Col16a1 – Collagen type XVI alpha 1 chain, Rattus norvegicus [F1LND0]

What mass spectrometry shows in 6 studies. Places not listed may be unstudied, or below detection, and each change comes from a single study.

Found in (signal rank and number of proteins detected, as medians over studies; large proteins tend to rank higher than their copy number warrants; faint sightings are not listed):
  spermatocytes; rank 700 of 4300 (1 study)
  spermatids; rank 910 of 4200 (1 study)
  testis; rank 2200 of 5600 (1 study)
  bone marrow mesenchymal stromal cells; rank 3600 of 7300 (1 study)
  heart; rank 4300 of 6700 (1 study)
  INS-1E cells; rank 5800 of 10000 (1 study)

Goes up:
  24 h after oleic acid vs before treatment [lung tissue of rats]: 1.7× (n=3)

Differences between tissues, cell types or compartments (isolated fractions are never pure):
  testis vs kidney [Rattus norvegicus]: 15× higher (n=4)